# XPNPEP2 (Xaa-Pro aminopeptidase 2), Homo sapiens

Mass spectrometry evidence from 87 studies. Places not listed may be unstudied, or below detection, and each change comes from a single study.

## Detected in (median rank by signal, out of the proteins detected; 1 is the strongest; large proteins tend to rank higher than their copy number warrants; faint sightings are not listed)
municipal wastewater influent (microbial community with Homo sapiens): #220 of 9000 (1 study)
feces: #80 of 610 (1 study)
stool: #79 of 370 (1 study)
gut microbiome (microbial community with Homo sapiens): #160 of 790 (1 study)
feces (microbial community with Homo sapiens): #170 of 820 (3 studies, 49 to 200)
jejunal mucosa: #560 of 6400 (1 study)
amniotic fluid: #310 of 1700 (2 studies, 300 to 320)
kidney tubulointerstitium: #620 of 6800 (1 study)
jejunal enterocytes: #650 of 6200 (1 study)
terminal ileum: #390 of 1500 (1 study)
urine: #440 of 1500 (9 studies, middle half 300 to 630)
brown adipocytes: #750 of 3100 (1 study)
intestine: #680 of 2400 (2 studies, 570 to 800)
ileum: #880 of 3500 (1 study)
kidney cortex: #1000 of 4600 (2 studies, 930 to 1100)
kidney: #900 of 3000 (9 studies, middle half 760 to 1200)
3D intestinal model: #560 of 1100 (1 study)
blood plasma: #570 of 840 (1 study)
tubulointerstitium: #720 of 1300 (1 study)
kidney tubules: #1500 of 5000 (1 study)
choroid plexus organoids: #1700 of 6300 (1 study)
ileal surface epithelium: #710 of 1100 (1 study)
3D intestinal model (Homo sapiens with Entamoeba histolytica): #800 of 1200 (1 study)
bile: #1000 of 2000 (2 studies, 940 to 1100)
intestinal organoid monolayers (Homo sapiens with microbial community): #2100 of 6300 (1 study)
myospheres: #1400 of 2500 (1 study)
temporal artery: #1900 of 4200 (1 study)
liver spheroids: #2400 of 5900 (1 study)
Caco-2 cells (Homo sapiens with Severe acute respiratory syndrome coronavirus 2): #2400 of 5200 (1 study)
hepatocytes: #2400 of 4800 (2 studies, 2000 to 2800)
skin: #2500 of 4200 (2 studies, 1300 to 3600)
colon organoids: #3600 of 7500 (1 study)
cultured adipocytes: #3300 of 6000 (1 study)
liver: #3400 of 5100 (4 studies, 2700 to 4200)
VL-17A cells: #3900 of 6100 (1 study)
enteroids: #4200 of 6300 (1 study)
SW1463 cells: #5100 of 8600 (1 study)
synovial membrane: #4600 of 7000 (1 study)

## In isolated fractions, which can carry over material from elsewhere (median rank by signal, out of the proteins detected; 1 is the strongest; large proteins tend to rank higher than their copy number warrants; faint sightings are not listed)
amniotic fluid, extracellular vesicles: #34 of 3400 (3 studies, 7 to 91)
urine, extracellular vesicles: #81 of 1500 (9 studies, middle half 71 to 340)
wastewater, soluble fraction (Homo sapiens with Sus scrofa with Gallus gallus with Bos taurus with Rattus norvegicus with Mus musculus): #150 of 620 (1 study)
Caco-2 cells, extracellular vesicles: #290 of 1700 (1 study)
aortic valve, extracellular vesicles: #270 of 900 (1 study)
Jurkat cells, SMA-resistant membranes: #370 of 1500 (1 study)
blood plasma, depleted of abundant proteins: #560 of 2600 (2 studies, 360 to 750)

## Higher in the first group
day 13 of differentiation vs day 0 iPSCs, in human Ff-I01 iPSCs differentiated into hepatocyte-like cells in 2D culture: 5.8x (n=3)
day 17 of differentiation vs day 0 iPSCs, in human Ff-I01 iPSCs differentiated into hepatocyte-like cells in 2D culture: 57x (n=2)
day 21 of differentiation vs day 0 iPSCs, in human Ff-I01 iPSCs differentiated into hepatocyte-like cells in 2D culture: 65x (n=3)
basal-out suspension culture vs Matrigel culture, both in differentiation medium for 6 days, in human jejunal enteroids derived from adult stem cells: 14x (n=4)
apical-out suspension culture vs Matrigel culture, both in differentiation medium for 6 days, in human jejunal enteroids derived from adult stem cells: 41x (n=4)
hepatocellular carcinoma tumor vs adjacent non-tumor tissue, in liver tissue from patients with hepatocellular carcinoma: 3.7x (n=124)
hepatocellular carcinoma vs intrahepatic cholangiocarcinoma on normal liver, in fresh-frozen tumour tissue from patients with liver or bile duct cancers: 4.1x (n=6)
10 µM TBBPA vs DMSO (8 days), in in vitro differentiated human SGBS adipocytes: 2.2x (n=4)

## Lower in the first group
about 31-33 weeks vs about 20 weeks of gestation, in albumin-depleted amniotic fluid from pregnant women: 4.7x (n=7)
term vs second trimester gestation, in extracellular vesicles isolated from human amniotic fluid: 27x (n=6)
3D culture vs 2D culture, in human C3A hepatocellular carcinoma cells: 2x (n=3)
rosiglitazone vs solvent control, in adipocytes differentiated in culture from stromal vascular fraction cells of human subcutaneous adipose tissue: 3.2x (n=7)
iPSC 201B7 vs parental dermal fibroblasts, in human induced pluripotent stem cells 201B7 vs human dermal fibroblasts HDF1388 in culture: quantified only in Fibroblasts (n=3)
chromophobe renal cell carcinoma tumour vs adjacent healthy kidney tissue, in adjacent non-tumour kidney tissue from patients with chromophobe renal cell carcinoma: quantified only in healthy kidney (n=10)
10 µM TCBPS vs DMSO (8 days), in in vitro differentiated human SGBS adipocytes: 1.7x (n=4)
CKD stage 5 vs CKD stage 1, in urine of adult people: 5.8x (n=9)
recipients 4 weeks after transplantation vs donors before transplantation, in urine of people in living kidney transplantation: 3.2x (n=23)
recipients 1 year after transplantation vs donors before transplantation, in urine of people in living kidney transplantation: 2.6x (n=4)